IGFL2 Insulin growth factor-like family member 2 in Homo sapiens

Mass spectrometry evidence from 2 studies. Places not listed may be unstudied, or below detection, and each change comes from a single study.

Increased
- human induced pluripotent stem cells differentiated into keratinocytes in culture; day 17 of differentiation vs day 0: quantified only in Day 17 (n=5)
- human induced pluripotent stem cells differentiated into keratinocytes in culture; passage 0 vs day 17 of differentiation: 2.5x (n=5)

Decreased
- human stem cell-derived lung alveolar type II epithelial cells; nsp15 H235A EndoU mutant vs wild-type SARS-CoV-2 (72 h): 2x (n=3)